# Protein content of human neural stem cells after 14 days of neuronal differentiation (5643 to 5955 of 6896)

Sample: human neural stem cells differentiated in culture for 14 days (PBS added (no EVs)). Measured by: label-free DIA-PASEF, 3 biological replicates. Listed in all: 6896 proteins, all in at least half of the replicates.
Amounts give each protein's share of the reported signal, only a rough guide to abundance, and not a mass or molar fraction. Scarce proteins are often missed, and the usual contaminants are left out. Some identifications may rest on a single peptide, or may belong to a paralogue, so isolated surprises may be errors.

| rank | symbol | amount (ppm) |
| --- | --- | --- |
| 5643 | HAUS7 | 12 |
| 5644 | GTPBP6 | 12 |
| 5645 | ANXA3 | 12 |
| 5646 | TMTC2 | 12 |
| 5647 | ABCB10 | 12 |
| 5648 | COQ6 | 12 |
| 5649 | CHEK1 | 12 |
| 5650 | DACT3 | 12 |
| 5651 | PPIF | 12 |
| 5652 | KIF13A | 12 |
| 5653 | COMTD1 | 12 |
| 5654 | MRPL34 | 12 |
| 5655 | PLXND1 | 12 |
| 5656 | UQCC3 | 12 |
| 5657 | LRCH4 | 12 |
| 5658 | CKAP2 | 12 |
| 5659 | SUGCT | 12 |
| 5660 | MED13 | 12 |
| 5661 | PHETA1 | 12 |
| 5662 | ABHD11 | 12 |
| 5663 | CNN1 | 12 |
| 5664 | SLC31A1 | 12 |
| 5665 | TTC17 | 12 |
| 5666 | GPR107 | 12 |
| 5667 | PHKB | 12 |
| 5668 | CBX2 | 12 |
| 5669 | FAM120C | 12 |
| 5670 | UXT | 12 |
| 5671 | BAZ1A | 12 |
| 5672 | PDE4D | 12 |
| 5673 | FLVCR1 | 12 |
| 5674 | RACGAP1 | 12 |
| 5675 | C2CD2L | 12 |
| 5676 | WDR89 | 12 |
| 5677 | NEIL2 | 12 |
| 5678 | TMF1 | 12 |
| 5679 | ADGRL1 | 12 |
| 5680 | FEM1B | 12 |
| 5681 | BSN | 12 |
| 5682 | SURF2 | 12 |
| 5683 | BTBD8 | 12 |
| 5684 | KAT5 | 12 |
| 5685 | HMGN5 | 12 |
| 5686 | AADAT | 12 |
| 5687 | DLL3 | 12 |
| 5688 | SRA1 | 12 |
| 5689 | LTV1 | 12 |
| 5690 | PRR12 | 12 |
| 5691 | WDR45 | 12 |
| 5692 | CXXC4 | 12 |
| 5693 | TTC9 | 12 |
| 5694 | GIT2 | 12 |
| 5695 | SH3KBP1 | 12 |
| 5696 | SERINC3 | 12 |
| 5697 | PREX2 | 12 |
| 5698 | SRFBP1 | 12 |
| 5699 | PSMG3 | 12 |
| 5700 | CDKN1C | 12 |
| 5701 | PPAN | 12 |
| 5702 | DPAGT1 | 12 |
| 5703 | VPS9D1 | 12 |
| 5704 | RABEPK | 12 |
| 5705 | MRPL55 | 12 |
| 5706 | ZGPAT | 12 |
| 5707 | CCNH | 12 |
| 5708 | ALG13 | 12 |
| 5709 | TRAPPC2/TRAPPC2B | 12 |
| 5710 | GTF2H5 | 12 |
| 5711 | TMEM41B | 12 |
| 5712 | TOR1B | 12 |
| 5713 | GPATCH1 | 12 |
| 5714 | CETN3 | 12 |
| 5715 | TTC39C | 12 |
| 5716 | MICU2 | 12 |
| 5717 | ZNHIT2 | 12 |
| 5718 | OSBPL5 | 12 |
| 5719 | CPEB4/CPEB2 | 12 |
| 5720 | CCNC | 12 |
| 5721 | STOML1 | 12 |
| 5722 | CAMKMT | 12 |
| 5723 | DDX59 | 12 |
| 5724 | RPS19BP1 | 12 |
| 5725 | SLC30A5 | 12 |
| 5726 | CASKIN1 | 12 |
| 5727 | KBTBD4 | 12 |
| 5728 | ATP7A | 12 |
| 5729 | ZNF777 | 12 |
| 5730 | IFI16 | 12 |
| 5731 | SOAT1 | 12 |
| 5732 | KAT2A | 12 |
| 5733 | FN1 | 12 |
| 5734 | FBLIM1 | 12 |
| 5735 | PTGIS | 12 |
| 5736 | GALNT16 | 12 |
| 5737 | GTPBP10 | 12 |
| 5738 | ZNF324 | 12 |
| 5739 | FOXP4 | 12 |
| 5740 | HACE1 | 12 |
| 5741 | FBXL15 | 12 |
| 5742 | SP4 | 12 |
| 5743 | ZDHHC4 | 12 |
| 5744 | DOLK | 12 |
| 5745 | RABAC1 | 11 |
| 5746 | SLC35F1 | 11 |
| 5747 | VPS50 | 11 |
| 5748 | RALGPS2 | 11 |
| 5749 | ERCC6L | 11 |
| 5750 | NFRKB | 11 |
| 5751 | RAC2 | 11 |
| 5752 | CBLL1 | 11 |
| 5753 | MDGA2 | 11 |
| 5754 | NUBPL | 11 |
| 5755 | POLE | 11 |
| 5756 | RASA2 | 11 |
| 5757 | PINX1 | 11 |
| 5758 | EYA3 | 11 |
| 5759 | RIPOR2 | 11 |
| 5760 | RNF113A | 11 |
| 5761 | PPP1R9A | 11 |
| 5762 | SLC39A1 | 11 |
| 5763 | TRIM11 | 11 |
| 5764 | ASS1 | 11 |
| 5765 | DUS2 | 11 |
| 5766 | FHL3 | 11 |
| 5767 | SCO2 | 11 |
| 5768 | KXD1 | 11 |
| 5769 | SOX5 | 11 |
| 5770 | TMEM131 | 11 |
| 5771 | LPGAT1 | 11 |
| 5772 | SEMA5B | 11 |
| 5773 | CNOT6 | 11 |
| 5774 | ACVR2B | 11 |
| 5775 | L3HYPDH | 11 |
| 5776 | DTX4 | 11 |
| 5777 | ELAC1 | 11 |
| 5778 | MARS2 | 11 |
| 5779 | MKRN1 | 11 |
| 5780 | PTN | 11 |
| 5781 | YBX3 | 11 |
| 5782 | PLEKHO1 | 11 |
| 5783 | ZFHX2 | 11 |
| 5784 | EGFR | 11 |
| 5785 | PLEKHA8 | 11 |
| 5786 | ACTR8 | 11 |
| 5787 | FAAP100 | 11 |
| 5788 | FAM91A1 | 11 |
| 5789 | TBC1D20 | 11 |
| 5790 | SORCS1 | 11 |
| 5791 | PBLD | 11 |
| 5792 | CENPU | 11 |
| 5793 | BNIP3L | 11 |
| 5794 | SCUBE3 | 11 |
| 5795 | PELI2 | 11 |
| 5796 | DET1 | 11 |
| 5797 | COG3 | 11 |
| 5798 | POP5 | 11 |
| 5799 | ST7 | 11 |
| 5800 | STK11IP | 11 |
| 5801 | CTSL | 11 |
| 5802 | RAB40C | 11 |
| 5803 | PDRG1 | 11 |
| 5804 | AKTIP | 11 |
| 5805 | LPP | 11 |
| 5806 | FAM117B | 11 |
| 5807 | PACC1 | 11 |
| 5808 | SPPL2A | 11 |
| 5809 | NOL8 | 11 |
| 5810 | SLC6A1 | 11 |
| 5811 | NRP1 | 11 |
| 5812 | CDCA8 | 11 |
| 5813 | KLHL11 | 11 |
| 5814 | GUCY1A1 | 11 |
| 5815 | MRTFA | 11 |
| 5816 | SLC17A5 | 11 |
| 5817 | GINS3 | 11 |
| 5818 | PGBD5 | 11 |
| 5819 | ISG15 | 11 |
| 5820 | CUEDC2 | 11 |
| 5821 | IFT81 | 11 |
| 5822 | SPIN3 | 11 |
| 5823 | BCL7B | 11 |
| 5824 | CANT1 | 11 |
| 5825 | RGP1 | 11 |
| 5826 | RNF169 | 11 |
| 5827 | TMEM68 | 11 |
| 5828 | HPCAL4 | 11 |
| 5829 | NME6 | 11 |
| 5830 | COX17 | 11 |
| 5831 | FXYD6 | 11 |
| 5832 | APC | 11 |
| 5833 | ULK3 | 11 |
| 5834 | ERC2 | 11 |
| 5835 | TCEAL6/TCEAL3 | 11 |
| 5836 | CACUL1 | 11 |
| 5837 | NRXN3 | 11 |
| 5838 | HERC2 | 11 |
| 5839 | TAF5L | 11 |
| 5840 | WDR35 | 11 |
| 5841 | XIAP | 11 |
| 5842 | GET1 | 11 |
| 5843 | ANKRD28 | 11 |
| 5844 | THTPA | 11 |
| 5845 | MTRR | 11 |
| 5846 | AAGAB | 11 |
| 5847 | ZBTB14 | 11 |
| 5848 | MEX3B | 11 |
| 5849 | ABRAXAS1 | 11 |
| 5850 | RAD18 | 11 |
| 5851 | GTF3C6 | 11 |
| 5852 | XPA | 11 |
| 5853 | NQO2 | 11 |
| 5854 | ALKBH4 | 11 |
| 5855 | BARGIN/SH3BP1 | 11 |
| 5856 | COL2A1 | 11 |
| 5857 | CNTN4 | 11 |
| 5858 | SYBU | 11 |
| 5859 | RNF146 | 11 |
| 5860 | P3H2 | 11 |
| 5861 | SCUBE2 | 11 |
| 5862 | DHRS11 | 11 |
| 5863 | PRDM10 | 11 |
| 5864 | DMTN | 11 |
| 5865 | COL5A1 | 11 |
| 5866 | ANKRD40 | 11 |
| 5867 | ASTN1 | 11 |
| 5868 | PCDH10 | 11 |
| 5869 | MLF2 | 11 |
| 5870 | CDYL | 11 |
| 5871 | MGAT1 | 10 |
| 5872 | CNEP1R1 | 10 |
| 5873 | WDR20 | 10 |
| 5874 | UIMC1 | 10 |
| 5875 | NHSL2 | 10 |
| 5876 | JAKMIP2 | 10 |
| 5877 | CCDC85C | 10 |
| 5878 | SCFD2 | 10 |
| 5879 | OBSL1 | 10 |
| 5880 | MCOLN1 | 10 |
| 5881 | COMMD2 | 10 |
| 5882 | NOC3L | 10 |
| 5883 | SNX14 | 10 |
| 5884 | COMMD8 | 10 |
| 5885 | MAN2A2 | 10 |
| 5886 | CST3 | 10 |
| 5887 | WIPF1 | 10 |
| 5888 | RRP36 | 10 |
| 5889 | RALBP1 | 10 |
| 5890 | TSEN15 | 10 |
| 5891 | GRIA1 | 10 |
| 5892 | ZNF593 | 10 |
| 5893 | PRPF40B | 10 |
| 5894 | INF2 | 10 |
| 5895 | CHSY1 | 10 |
| 5896 | IGDCC4 | 10 |
| 5897 | NCAPD3 | 10 |
| 5898 | PAIP2 | 10 |
| 5899 | TRMT1 | 10 |
| 5900 | TRAFD1 | 10 |
| 5901 | TTK | 10 |
| 5902 | IKBKB | 10 |
| 5903 | CLK3 | 10 |
| 5904 | TMEM223 | 10 |
| 5905 | USP25 | 10 |
| 5906 | AURKB | 10 |
| 5907 | MRPL32 | 10 |
| 5908 | POGK | 10 |
| 5909 | IFT22 | 10 |
| 5910 | OSTF1 | 10 |
| 5911 | CAVIN1 | 10 |
| 5912 | BRD9 | 10 |
| 5913 | UCK1 | 10 |
| 5914 | PRCC | 10 |
| 5915 | AAR2 | 10 |
| 5916 | SLC32A1 | 10 |
| 5917 | TOR2A | 10 |
| 5918 | TASOR2 | 10 |
| 5919 | PXN | 10 |
| 5920 | TSPYL4 | 10 |
| 5921 | MAN1B1 | 10 |
| 5922 | DYNC2H1 | 10 |
| 5923 | NHLRC3 | 10 |
| 5924 | NQO1 | 10 |
| 5925 | ADAM22 | 10 |
| 5926 | CLN6 | 10 |
| 5927 | SH3RF1 | 10 |
| 5928 | TACC1 | 10 |
| 5929 | C19orf53 | 10 |
| 5930 | KAT2B | 10 |
| 5931 | PHC1 | 10 |
| 5932 | ARNT2 | 10 |
| 5933 | ZNF644 | 10 |
| 5934 | SLIT2 | 10 |
| 5935 | VAMP3 | 10 |
| 5936 | ST18 | 10 |
| 5937 | KANSL3 | 10 |
| 5938 | MED27 | 10 |
| 5939 | TTC27 | 10 |
| 5940 | NR2F1 | 10 |
| 5941 | JMJD1C | 10 |
| 5942 | MTIF3 | 10 |
| 5943 | PDE4B | 10 |
| 5944 | MYO10 | 9.9 |
| 5945 | COL5A2 | 9.9 |
| 5946 | ZNF652 | 9.9 |
| 5947 | FLCN | 9.9 |
| 5948 | RPIA | 9.9 |
| 5949 | MPP1 | 9.9 |
| 5950 | PAPOLG | 9.9 |
| 5951 | RAD54L2 | 9.9 |
| 5952 | ZC3H18 | 9.9 |
| 5953 | SETD7 | 9.9 |
| 5954 | NCAPG2 | 9.9 |
| 5955 | GRN | 9.9 |